Xenopus tropicalis fubp1, Far upstream element-binding protein 1 [A0A6I8QV47]

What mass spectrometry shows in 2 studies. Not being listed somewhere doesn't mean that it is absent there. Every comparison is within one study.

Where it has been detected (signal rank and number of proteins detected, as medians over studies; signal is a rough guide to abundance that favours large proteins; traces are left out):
* embryo — no. 280 of 1900 (1 study)
* toe tip with claw — no. 530 of 2100 (1 study)
* toe tip — no. 620 of 2300 (1 study)
* back skin — no. 780 of 2100 (1 study)